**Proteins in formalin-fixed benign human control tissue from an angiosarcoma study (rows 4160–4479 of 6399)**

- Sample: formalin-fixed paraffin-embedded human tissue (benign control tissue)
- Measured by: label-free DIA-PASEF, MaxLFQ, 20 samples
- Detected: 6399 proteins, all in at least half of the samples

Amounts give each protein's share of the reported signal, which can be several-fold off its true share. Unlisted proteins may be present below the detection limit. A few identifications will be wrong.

- CBL, E3 ubiquitin-protein ligase CBL [P22681]; 24 ppm
- LYRM4, LYR motif-containing protein 4 [Q9HD34]; 24 ppm
- GADD45GIP1, Large ribosomal subunit protein mL64 [Q8TAE8]; 24 ppm
- LEMD3, Inner nuclear membrane protein Man1 [Q9Y2U8]; 24 ppm
- MRPL58, Large ribosomal subunit protein mL62 [Q14197]; 24 ppm
- NCALD, Neurocalcin-delta [P61601]; 24 ppm
- INTS3, Integrator complex subunit 3 [Q68E01]; 24 ppm
- SRBD1, S1 RNA-binding domain-containing protein 1 [Q8N5C6]; 24 ppm
- MAPK13, Mitogen-activated protein kinase 13 [O15264]; 24 ppm
- FBXL8, F-box/LRR-repeat protein 8 [Q96CD0]; 24 ppm
- ARL6IP4, ADP-ribosylation factor-like protein 6-interacting protein 4 [Q66PJ3]; 24 ppm
- CTSK, Cathepsin K [P43235]; 24 ppm
- CYP7B1, Cytochrome P450 7B1 [O75881]; 24 ppm
- WASHC2A, WASH complex subunit 2A [Q641Q2]; 24 ppm
- TXNL4A, Thioredoxin-like protein 4A [P83876]; 24 ppm
- COMMD9, COMM domain-containing protein 9 [Q9P000]; 24 ppm
- B4GALT4, Beta-1,4-galactosyltransferase 4 [O60513]; 24 ppm
- ANKRD13A, Ankyrin repeat domain-containing protein 13A [Q8IZ07]; 24 ppm
- CDC42EP4, Cdc42 effector protein 4 [Q9H3Q1]; 24 ppm
- SLAIN2, SLAIN motif-containing protein 2 [Q9P270]; 24 ppm
- RAPH1, Ras-associated and pleckstrin homology domains-containing protein 1 [Q70E73]; 24 ppm
- SEC14L2, SEC14-like protein 2 [O76054]; 24 ppm
- HSD11B2, 11-beta-hydroxysteroid dehydrogenase type 2 [P80365]; 24 ppm
- OXA1L, Mitochondrial inner membrane protein OXA1L [Q15070]; 24 ppm
- KDM1A, Lysine-specific histone demethylase 1A [O60341]; 24 ppm
- FAM136A, Protein FAM136A [Q96C01]; 24 ppm
- AKT2, RAC-beta serine/threonine-protein kinase [P31751]; 24 ppm
- ACSL5, Long-chain-fatty-acid--CoA ligase 5 [Q9ULC5]; 24 ppm
- DENND4C, DENN domain-containing protein 4C [Q5VZ89]; 24 ppm
- FAM120B, Constitutive coactivator of peroxisome proliferator-activated receptor gamma [Q96EK7]; 24 ppm
- LMO7, LIM domain only protein 7 [Q8WWI1]; 24 ppm
- COG2, Conserved oligomeric Golgi complex subunit 2 [Q14746]; 24 ppm
- ASCC2, Activating signal cointegrator 1 complex subunit 2 [Q9H1I8]; 24 ppm
- SHTN1, Shootin-1 [A0MZ66]; 24 ppm
- PTPRG, Receptor-type tyrosine-protein phosphatase gamma [P23470]; 24 ppm
- PDE5A, cGMP-specific 3',5'-cyclic phosphodiesterase [O76074]; 24 ppm
- IQSEC1, IQ motif and SEC7 domain-containing protein 1 [Q6DN90]; 24 ppm
- ATP9A, Probable phospholipid-transporting ATPase IIA [O75110]; 24 ppm
- KIAA2013, Uncharacterized protein KIAA2013 [Q8IYS2]; 24 ppm
- FYB1, FYN-binding protein 1 [O15117]; 24 ppm
- PIGK, GPI-anchor transamidase [Q92643]; 24 ppm
- PRRC2A, Protein PRRC2A [P48634]; 24 ppm
- SMARCD1, SWI/SNF-related matrix-associated actin-dependent regulator of chromatin subfamily D member 1 [Q96GM5]; 24 ppm
- TELO2, Telomere length regulation protein TEL2 homolog [Q9Y4R8]; 24 ppm
- HSDL1, Inactive hydroxysteroid dehydrogenase-like protein 1 [Q3SXM5]; 24 ppm
- MKRN2, E3 ubiquitin-protein ligase makorin-2 [Q9H000]; 24 ppm
- CLASP2, CLIP-associating protein 2 [O75122]; 24 ppm
- SCYL2, SCY1-like protein 2 [Q6P3W7]; 24 ppm
- OTUD6B, Deubiquitinase OTUD6B [Q8N6M0]; 24 ppm
- HEATR5A, HEAT repeat-containing protein 5A [Q86XA9]; 24 ppm
- NHERF2, Na(+)/H(+) exchange regulatory cofactor NHE-RF2 [Q15599]; 23 ppm
- RASAL3, RAS protein activator like-3 [Q86YV0]; 23 ppm
- C2CD5, C2 domain-containing protein 5 [Q86YS7]; 23 ppm
- GOLPH3L, Golgi phosphoprotein 3-like [Q9H4A5]; 23 ppm
- NUDT2, Bis(5'-nucleosyl)-tetraphosphatase [asymmetrical] [P50583]; 23 ppm
- CLYBL, Citramalyl-CoA lyase, mitochondrial [Q8N0X4]; 23 ppm
- SMC4, Structural maintenance of chromosomes protein 4 [Q9NTJ3]; 23 ppm
- NUBP2, Cytosolic Fe-S cluster assembly factor NUBP2 [Q9Y5Y2]; 23 ppm
- CLP1, Polyribonucleotide 5'-hydroxyl-kinase Clp1 [Q92989]; 23 ppm
- IGBP1, Immunoglobulin-binding protein 1 [P78318]; 23 ppm
- ALG12, Dol-P-Man:Man(7)GlcNAc(2)-PP-Dol alpha-1,6-mannosyltransferase [Q9BV10]; 23 ppm
- MRPL41, Large ribosomal subunit protein mL41 [Q8IXM3]; 23 ppm
- CGNL1, Cingulin-like protein 1 [Q0VF96]; 23 ppm
- COG7, Conserved oligomeric Golgi complex subunit 7 [P83436]; 23 ppm
- COX6A1, Cytochrome c oxidase subunit 6A1, mitochondrial [P12074]; 23 ppm
- PKP1, Plakophilin-1 [Q13835]; 23 ppm
- MRPS33, Small ribosomal subunit protein mS33 [Q9Y291]; 23 ppm
- PDCL3, Phosducin-like protein 3 [Q9H2J4]; 23 ppm
- PLBD2, Putative phospholipase B-like 2 [Q8NHP8]; 23 ppm
- STARD3NL, STARD3 N-terminal-like protein [O95772]; 23 ppm
- MDK, Midkine [P21741]; 23 ppm
- CARS2, Probable cysteine--tRNA ligase, mitochondrial [Q9HA77]; 23 ppm
- CTSH, Pro-cathepsin H [P09668]; 23 ppm
- ARL2BP, ADP-ribosylation factor-like protein 2-binding protein [Q9Y2Y0]; 23 ppm
- DOCK4, Dedicator of cytokinesis protein 4 [Q8N1I0]; 23 ppm
- RAB11FIP1, Rab11 family-interacting protein 1 [Q6WKZ4]; 23 ppm
- DDHD2, Triacylglycerol hydrolase DDHD2 [O94830]; 23 ppm
- NELFE, Negative elongation factor E [P18615]; 23 ppm
- AP5Z1, AP-5 complex subunit zeta-1 [O43299]; 23 ppm
- NADSYN1, Glutamine-dependent NAD(+) synthetase [Q6IA69]; 23 ppm
- CCN2, CCN family member 2 [P29279]; 23 ppm
- ARL15, ADP-ribosylation factor-like protein 15 [Q9NXU5]; 23 ppm
- COMMD3, COMM domain-containing protein 3 [Q9UBI1]; 23 ppm
- CMSS1, Protein CMSS1 [Q9BQ75]; 23 ppm
- CCDC12, Coiled-coil domain-containing protein 12 [Q8WUD4]; 23 ppm
- CDK7, Cyclin-dependent kinase 7 [P50613]; 23 ppm
- STBD1, Starch-binding domain-containing protein 1 [O95210]; 23 ppm
- PLD2, Phospholipase D2 [O14939]; 23 ppm
- PCIF1, mRNA (2'-O-methyladenosine-N(6)-)-methyltransferase [Q9H4Z3]; 23 ppm
- UTP4, U3 small nucleolar RNA-associated protein 4 homolog [Q969X6]; 23 ppm
- XPO5, Exportin-5 [Q9HAV4]; 23 ppm
- NUP210, Nuclear pore membrane glycoprotein 210 [Q8TEM1]; 23 ppm
- POLR2H, DNA-directed RNA polymerases I, II, and III subunit RPABC3 [P52434]; 23 ppm
- GRSF1, G-rich sequence factor 1 [Q12849]; 23 ppm
- SLC12A9, Solute carrier family 12 member 9 [Q9BXP2]; 23 ppm
- TRIM26, Tripartite motif-containing protein 26 [Q12899]; 23 ppm
- MRPS5, Small ribosomal subunit protein uS5m [P82675]; 23 ppm
- RBPJ, Recombining binding protein suppressor of hairless [Q06330]; 23 ppm
- FHL5, Four and a half LIM domains protein 5 [Q5TD97]; 23 ppm
- UBXN7, UBX domain-containing protein 7 [O94888]; 23 ppm
- GLT8D1, Glycosyltransferase 8 domain-containing protein 1 [Q68CQ7]; 23 ppm
- CRYZL1, Quinone oxidoreductase-like protein 1 [O95825]; 23 ppm
- ELP2, Elongator complex protein 2 [Q6IA86]; 23 ppm
- SDHC, Succinate dehydrogenase cytochrome b560 subunit, mitochondrial [Q99643]; 23 ppm
- TOMM34, Mitochondrial import receptor subunit TOM34 [Q15785]; 23 ppm
- EARS2, Nondiscriminating glutamyl-tRNA synthetase EARS2, mitochondrial [Q5JPH6]; 23 ppm
- MAN2B2, Epididymis-specific alpha-mannosidase [Q9Y2E5]; 23 ppm
- MIPEP, Mitochondrial intermediate peptidase [Q99797]; 23 ppm
- NELFA, Negative elongation factor A [Q9H3P2]; 23 ppm
- GEMIN5, Gem-associated protein 5 [Q8TEQ6]; 23 ppm
- SHC1, SHC-transforming protein 1 [P29353]; 23 ppm
- NKIRAS2, NF-kappa-B inhibitor-interacting Ras-like protein 2 [Q9NYR9]; 23 ppm
- EGLN1, Egl nine homolog 1 [Q9GZT9]; 23 ppm
- TMEM106B, Transmembrane protein 106B [Q9NUM4]; 23 ppm
- HRNR, Hornerin [Q86YZ3]; 23 ppm
- RTN1, Reticulon-1 [Q16799]; 23 ppm
- ADARB1, Double-stranded RNA-specific editase 1 [P78563]; 23 ppm
- MRPL1, Large ribosomal subunit protein uL1m [Q9BYD6]; 23 ppm
- PTGR2, Prostaglandin reductase 2 [Q8N8N7]; 23 ppm
- ZC3H4, Zinc finger CCCH domain-containing protein 4 [Q9UPT8]; 23 ppm
- IRF2BP2, Interferon regulatory factor 2-binding protein 2 [Q7Z5L9]; 23 ppm
- SCFD2, Sec1 family domain-containing protein 2 [Q8WU76]; 23 ppm
- YIF1A, Protein YIF1A [O95070]; 23 ppm
- PTRHD1, Putative peptidyl-tRNA hydrolase PTRHD1 [Q6GMV3]; 23 ppm
- ZPR1, Zinc finger protein ZPR1 [O75312]; 23 ppm
- STS, Steryl-sulfatase [P08842]; 23 ppm
- DNAAF5, Dynein axonemal assembly factor 5 [Q86Y56]; 23 ppm
- SDSL, Serine dehydratase-like [Q96GA7]; 23 ppm
- NOS3, Nitric oxide synthase 3 [P29474]; 23 ppm
- SLC25A40, Mitochondrial glutathione transporter SLC25A40 [Q8TBP6]; 23 ppm
- YME1L1, ATP-dependent zinc metalloprotease YME1L1 [Q96TA2]; 23 ppm
- EI24, Etoposide-induced protein 2.4 homolog [O14681]; 23 ppm
- PATL1, Protein PAT1 homolog 1 [Q86TB9]; 23 ppm
- VKORC1L1, Vitamin K epoxide reductase complex subunit 1-like protein 1 [Q8N0U8]; 23 ppm
- RBP7, Retinoid-binding protein 7 [Q96R05]; 23 ppm
- SELENOF, Selenoprotein F [O60613]; 23 ppm
- MME, Neprilysin [P08473]; 23 ppm
- TPPP, Tubulin polymerization-promoting protein [O94811]; 23 ppm
- MRPL13, Large ribosomal subunit protein uL13m [Q9BYD1]; 23 ppm
- PCBD2, Pterin-4-alpha-carbinolamine dehydratase 2 [Q9H0N5]; 23 ppm
- SMARCC1, SWI/SNF complex subunit SMARCC1 [Q92922]; 22 ppm
- JAGN1, Protein jagunal homolog 1 [Q8N5M9]; 22 ppm
- SRCAP, Helicase SRCAP [Q6ZRS2]; 22 ppm
- CD84, SLAM family member 5 [Q9UIB8]; 22 ppm
- SLC17A5, Sialin [Q9NRA2]; 22 ppm
- TERF2, Telomeric repeat-binding factor 2 [Q15554]; 22 ppm
- VPS41, Vacuolar protein sorting-associated protein 41 homolog [P49754]; 22 ppm
- STX10, Syntaxin-10 [O60499]; 22 ppm
- CTSL, Procathepsin L [P07711]; 22 ppm
- RFC2, Replication factor C subunit 2 [P35250]; 22 ppm
- PHKA2, Phosphorylase b kinase regulatory subunit alpha, liver isoform [P46019]; 22 ppm
- GOLGA5, Golgin subfamily A member 5 [Q8TBA6]; 22 ppm
- MYEF2, Myelin expression factor 2 [Q9P2K5]; 22 ppm
- SCLY, Selenocysteine lyase [Q96I15]; 22 ppm
- OXR1, Oxidation resistance protein 1 [Q8N573]; 22 ppm
- ENPP4, Bis(5'-adenosyl)-triphosphatase ENPP4 [Q9Y6X5]; 22 ppm
- RABGAP1L, Rab GTPase-activating protein 1-like [Q5R372]; 22 ppm
- HDAC7, Histone deacetylase 7 [Q8WUI4]; 22 ppm
- ZNF598, E3 ubiquitin-protein ligase ZNF598 [Q86UK7]; 22 ppm
- NAA25, N-alpha-acetyltransferase 25, NatB auxiliary subunit [Q14CX7]; 22 ppm
- INPP5K, Inositol polyphosphate 5-phosphatase K [Q9BT40]; 22 ppm
- PAK1, Serine/threonine-protein kinase PAK 1 [Q13153]; 22 ppm
- TFCP2, Alpha-globin transcription factor CP2 [Q12800]; 22 ppm
- MAEA, E3 ubiquitin-protein transferase MAEA [Q7L5Y9]; 22 ppm
- SRP19, Signal recognition particle 19 kDa protein [P09132]; 22 ppm
- UBE4B, Ubiquitin conjugation factor E4 B [O95155]; 22 ppm
- HLA-DQA1, HLA class II histocompatibility antigen, DQ alpha 1 chain [P01909]; 22 ppm
- SNRNP27, U4/U6.U5 small nuclear ribonucleoprotein 27 kDa protein [Q8WVK2]; 22 ppm
- PXDC1, PX domain-containing protein 1 [Q5TGL8]; 22 ppm
- TMEM231, Transmembrane protein 231 [Q9H6L2]; 22 ppm
- NDE1, Nuclear distribution protein nudE homolog 1 [Q9NXR1]; 22 ppm
- ENY2, Transcription and mRNA export factor ENY2 [Q9NPA8]; 22 ppm
- CDK2, Cyclin-dependent kinase 2 [P24941]; 22 ppm
- BORCS6, BLOC-1-related complex subunit 6 [Q96GS4]; 22 ppm
- PRKD2, Serine/threonine-protein kinase D2 [Q9BZL6]; 22 ppm
- PRPF39, Pre-mRNA-processing factor 39 [Q86UA1]; 22 ppm
- BUD31, Protein BUD31 homolog [P41223]; 22 ppm
- WDR36, WD repeat-containing protein 36 [Q8NI36]; 22 ppm
- RBM7, RNA-binding protein 7 [Q9Y580]; 22 ppm
- DDX19A, ATP-dependent RNA helicase DDX19A [Q9NUU7]; 22 ppm
- MTRES1, Mitochondrial transcription rescue factor 1 [Q9P0P8]; 22 ppm
- ARHGAP6, Rho GTPase-activating protein 6 [O43182]; 22 ppm
- MEF2D, Myocyte-specific enhancer factor 2D [Q14814]; 22 ppm
- SLC44A1, Choline transporter-like protein 1 [Q8WWI5]; 22 ppm
- MRPS25, Small ribosomal subunit protein mS25 [P82663]; 22 ppm
- IGF2BP3, Insulin-like growth factor 2 mRNA-binding protein 3 [O00425]; 22 ppm
- ZFYVE26, Zinc finger FYVE domain-containing protein 26 [Q68DK2]; 22 ppm
- WDR75, WD repeat-containing protein 75 [Q8IWA0]; 22 ppm
- EPN2, Epsin-2 [O95208]; 22 ppm
- CTIF, CBP80/20-dependent translation initiation factor [O43310]; 22 ppm
- HMGN4, High mobility group nucleosome-binding domain-containing protein 4 [O00479]; 22 ppm
- MBP, Myelin basic protein [P02686]; 22 ppm
- SLFN11, Schlafen family member 11 [Q7Z7L1]; 22 ppm
- ATG5, Autophagy protein 5 [Q9H1Y0]; 22 ppm
- NT5DC3, 5'-nucleotidase domain-containing protein 3 [Q86UY8]; 22 ppm
- TSC22D4, TSC22 domain family protein 4 [Q9Y3Q8]; 22 ppm
- MORC3, MORC family CW-type zinc finger protein 3 [Q14149]; 22 ppm
- TRIM27, Zinc finger protein RFP [P14373]; 22 ppm
- APAF1, Apoptotic protease-activating factor 1 [O14727]; 22 ppm
- DENND2B, DENN domain-containing protein 2B [P78524]; 22 ppm
- RGL2, Ral guanine nucleotide dissociation stimulator-like 2 [O15211]; 22 ppm
- LILRB5, Leukocyte immunoglobulin-like receptor subfamily B member 5 [O75023]; 22 ppm
- CTR9, RNA polymerase-associated protein CTR9 homolog [Q6PD62]; 22 ppm
- C8orf33, UPF0488 protein C8orf33 [Q9H7E9]; 22 ppm
- CHD1L, Chromodomain-helicase-DNA-binding protein 1-like [Q86WJ1]; 22 ppm
- SLC30A9, Proton-coupled zinc antiporter SLC30A9, mitochondrial [Q6PML9]; 22 ppm
- TAOK1, Serine/threonine-protein kinase TAO1 [Q7L7X3]; 22 ppm
- OPLAH, 5-oxoprolinase [O14841]; 22 ppm
- STX17, Syntaxin-17 [P56962]; 22 ppm
- MTA1, Metastasis-associated protein MTA1 [Q13330]; 22 ppm
- DNASE1L1, Deoxyribonuclease-1-like 1 [P49184]; 22 ppm
- GMIP, GEM-interacting protein [Q9P107]; 22 ppm
- ZC3H14, Zinc finger CCCH domain-containing protein 14 [Q6PJT7]; 22 ppm
- INTS11, Integrator complex subunit 11 [Q5TA45]; 22 ppm
- ARHGAP9, Rho GTPase-activating protein 9 [Q9BRR9]; 22 ppm
- TIMP2, Metalloproteinase inhibitor 2 [P16035]; 22 ppm
- LIMD1, LIM domain-containing protein 1 [Q9UGP4]; 22 ppm
- CYTH3, Cytohesin-3 [O43739]; 22 ppm
- ARMCX3, Armadillo repeat-containing X-linked protein 3 [Q9UH62]; 22 ppm
- PARVG, Gamma-parvin [Q9HBI0]; 22 ppm
- PNO1, RNA-binding protein PNO1 [Q9NRX1]; 22 ppm
- BABAM2, BRISC and BRCA1-A complex member 2 [Q9NXR7]; 22 ppm
- STARD7, StAR-related lipid transfer protein 7, mitochondrial [Q9NQZ5]; 22 ppm
- OAF, Out at first protein homolog [Q86UD1]; 22 ppm
- SNRPF, Small nuclear ribonucleoprotein F [P62306]; 22 ppm
- POM121C, Nuclear envelope pore membrane protein POM 121C [A8CG34]; 22 ppm
- CBX1, Chromobox protein homolog 1 [P83916]; 22 ppm
- JMJD6, Bifunctional arginine demethylase and lysyl-hydroxylase JMJD6 [Q6NYC1]; 22 ppm
- COQ5, 2-methoxy-6-polyprenyl-1,4-benzoquinol methylase, mitochondrial [Q5HYK3]; 22 ppm
- PPP3CC, Serine/threonine-protein phosphatase 2B catalytic subunit gamma isoform [P48454]; 22 ppm
- RAB6B, Ras-related protein Rab-6B [Q9NRW1]; 22 ppm
- IFIT2, Interferon-induced protein with tetratricopeptide repeats 2 [P09913]; 22 ppm
- RERG, Ras-related and estrogen-regulated growth inhibitor [Q96A58]; 22 ppm
- MAP3K20, Mitogen-activated protein kinase kinase kinase 20 [Q9NYL2]; 22 ppm
- HDDC2, 5'-deoxynucleotidase HDDC2 [Q7Z4H3]; 22 ppm
- CYRIA, CYFIP-related Rac1 interactor A [Q9H0Q0]; 22 ppm
- GOSR1, Golgi SNAP receptor complex member 1 [O95249]; 22 ppm
- ZNRD2, Protein ZNRD2 [O60232]; 22 ppm
- LRSAM1, E3 ubiquitin-protein ligase LRSAM1 [Q6UWE0]; 22 ppm
- TGOLN2, Trans-Golgi network integral membrane protein 2 [O43493]; 22 ppm
- MRPL55, Large ribosomal subunit protein mL55 [Q7Z7F7]; 22 ppm
- MMS19, MMS19 nucleotide excision repair protein homolog [Q96T76]; 22 ppm
- MTMR12, Myotubularin-related protein 12 [Q9C0I1]; 22 ppm
- GSPT2, Eukaryotic peptide chain release factor GTP-binding subunit ERF3B [Q8IYD1]; 22 ppm
- NOB1, RNA-binding protein NOB1 [Q9ULX3]; 22 ppm
- C8orf82, UPF0598 protein C8orf82 [Q6P1X6]; 22 ppm
- AARS2, Alanine--tRNA ligase, mitochondrial [Q5JTZ9]; 22 ppm
- ELP6, Elongator complex protein 6 [Q0PNE2]; 22 ppm
- DNAJC5, DnaJ homolog subfamily C member 5 [Q9H3Z4]; 22 ppm
- NMT2, Glycylpeptide N-tetradecanoyltransferase 2 [O60551]; 22 ppm
- SCO2, Protein SCO2 homolog, mitochondrial [O43819]; 22 ppm
- FBXL18, F-box/LRR-repeat protein 18 [Q96ME1]; 22 ppm
- STARD10, START domain-containing protein 10 [Q9Y365]; 22 ppm
- ANKS1A, Ankyrin repeat and SAM domain-containing protein 1A [Q92625]; 22 ppm
- FCSK, L-fucose kinase [Q8N0W3]; 21 ppm
- ABHD11, sn-1-specific diacylglycerol lipase ABHD11 [Q8NFV4]; 21 ppm
- EPPK1, Epiplakin [P58107]; 21 ppm
- UBE2R2, Ubiquitin-conjugating enzyme E2 R2 [Q712K3]; 21 ppm
- TRIM5, Tripartite motif-containing protein 5 [Q9C035]; 21 ppm
- ACYP1, Acylphosphatase-1 [P07311]; 21 ppm
- WDR3, WD repeat-containing protein 3 [Q9UNX4]; 21 ppm
- EMG1, Ribosomal RNA small subunit methyltransferase NEP1 [Q92979]; 21 ppm
- NCBP2, Nuclear cap-binding protein subunit 2 [P52298]; 21 ppm
- PPP1R10, Serine/threonine-protein phosphatase 1 regulatory subunit 10 [Q96QC0]; 21 ppm
- COG8, Conserved oligomeric Golgi complex subunit 8 [Q96MW5]; 21 ppm
- MASP2, Mannan-binding lectin serine protease 2 [O00187]; 21 ppm
- EXOSC7, Exosome complex component RRP42 [Q15024]; 21 ppm
- KLC2, Kinesin light chain 2 [Q9H0B6]; 21 ppm
- DMAP1, DNA methyltransferase 1-associated protein 1 [Q9NPF5]; 21 ppm
- TCP11L1, T-complex protein 11-like protein 1 [Q9NUJ3]; 21 ppm
- PLEKHA2, Pleckstrin homology domain-containing family A member 2 [Q9HB19]; 21 ppm
- SAMD9, Sterile alpha motif domain-containing protein 9 [Q5K651]; 21 ppm
- RBM34, RNA-binding protein 34 [P42696]; 21 ppm
- BNIP1, Vesicle transport protein SEC20 [Q12981]; 21 ppm
- DNTTIP2, Deoxynucleotidyltransferase terminal-interacting protein 2 [Q5QJE6]; 21 ppm
- CHM, Rab proteins geranylgeranyltransferase component A 1 [P24386]; 21 ppm
- RXRB, Retinoic acid receptor RXR-beta [P28702]; 21 ppm
- MXRA7, Matrix-remodeling-associated protein 7 [P84157]; 21 ppm
- DCAF1, DDB1- and CUL4-associated factor 1 [Q9Y4B6]; 21 ppm
- ATE1, Arginyl-tRNA--protein transferase 1 [O95260]; 21 ppm
- MFN1, Mitofusin-1 [Q8IWA4]; 21 ppm
- CD163L1, Scavenger receptor cysteine-rich type 1 protein M160 [Q9NR16]; 21 ppm
- RNF214, RING finger protein 214 [Q8ND24]; 21 ppm
- HDAC1, Histone deacetylase 1 [Q13547]; 21 ppm
- ASAP2, Arf-GAP with SH3 domain, ANK repeat and PH domain-containing protein 2 [O43150]; 21 ppm
- JAM2, Junctional adhesion molecule B [P57087]; 21 ppm
- MAP2K6, Dual specificity mitogen-activated protein kinase kinase 6 [P52564]; 21 ppm
- EBF1, Transcription factor COE1 [Q9UH73]; 21 ppm
- IMPACT, Protein IMPACT [Q9P2X3]; 21 ppm
- ICAM2, Intercellular adhesion molecule 2 [P13598]; 21 ppm
- GTF3C4, General transcription factor 3C polypeptide 4 [Q9UKN8]; 21 ppm
- WDR55, WD repeat-containing protein 55 [Q9H6Y2]; 21 ppm
- FBLN7, Fibulin-7 [Q53RD9]; 21 ppm
- DVL3, Segment polarity protein dishevelled homolog DVL-3 [Q92997]; 21 ppm
- PPAN, Suppressor of SWI4 1 homolog [Q9NQ55]; 21 ppm
- ATG16L1, Autophagy-related protein 16-1 [Q676U5]; 21 ppm
- PCDH18, Protocadherin-18 [Q9HCL0]; 21 ppm
- MAK16, Protein MAK16 homolog [Q9BXY0]; 21 ppm
- MTR, Methionine synthase [Q99707]; 21 ppm
- PPIL3, Peptidyl-prolyl cis-trans isomerase-like 3 [Q9H2H8]; 21 ppm
- RABIF, Guanine nucleotide exchange factor MSS4 [P47224]; 21 ppm
- ASPA, Aspartoacylase [P45381]; 21 ppm
- SPNS1, Protein spinster homolog 1 [Q9H2V7]; 21 ppm
- PCDH1, Protocadherin-1 [Q08174]; 21 ppm
- WARS2, Tryptophan--tRNA ligase, mitochondrial [Q9UGM6]; 21 ppm
- GTF3C2, General transcription factor 3C polypeptide 2 [Q8WUA4]; 21 ppm
- MAP7D3, MAP7 domain-containing protein 3 [Q8IWC1]; 21 ppm
- SLC27A2, Long-chain fatty acid transport protein 2 [O14975]; 21 ppm
- TIMM13, Mitochondrial import inner membrane translocase subunit Tim13 [Q9Y5L4]; 21 ppm
- PLXNA1, Plexin-A1 [Q9UIW2]; 21 ppm
- NCDN, Neurochondrin [Q9UBB6]; 21 ppm
- GTF2B, Transcription initiation factor IIB [Q00403]; 21 ppm
- DTNBP1, Dysbindin [Q96EV8]; 21 ppm
- VIT, Vitrin [Q6UXI7]; 21 ppm
- IRF9, Interferon regulatory factor 9 [Q00978]; 21 ppm
- NOTCH1, Neurogenic locus notch homolog protein 1 [P46531]; 21 ppm
- EXOSC1, Exosome complex component CSL4 [Q9Y3B2]; 21 ppm
- MIER1, Mesoderm induction early response protein 1 [Q8N108]; 21 ppm
- SELENOT, Thioredoxin reductase-like selenoprotein T [P62341]; 21 ppm
- RRM1, Ribonucleoside-diphosphate reductase large subunit [P23921]; 21 ppm